Putative iron-regulated protein (LPU83_0373), Rhizobium favelukesii

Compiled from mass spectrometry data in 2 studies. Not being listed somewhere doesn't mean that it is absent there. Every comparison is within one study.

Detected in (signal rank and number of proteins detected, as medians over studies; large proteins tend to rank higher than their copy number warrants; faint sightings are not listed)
* cultured cells — #1300 of 3300 (1 study)

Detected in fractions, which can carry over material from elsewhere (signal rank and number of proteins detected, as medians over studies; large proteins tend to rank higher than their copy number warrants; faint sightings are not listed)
* cultured cells, culture medium — #160 of 1000 (1 study)
* cultured cells, cytosol — #230 of 1800 (1 study)